Title: Danio rerio Elongin B (tceb2)

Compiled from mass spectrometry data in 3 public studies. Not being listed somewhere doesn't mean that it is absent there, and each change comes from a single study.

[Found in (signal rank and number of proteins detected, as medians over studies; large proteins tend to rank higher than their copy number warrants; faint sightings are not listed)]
• atrium — no. 580 of 5300 (1 study)
• ventricle — no. 600 of 5000 (1 study)
• larva — no. 840 of 1300 (1 study)
• larval trunk — no. 2200 of 5700 (1 study)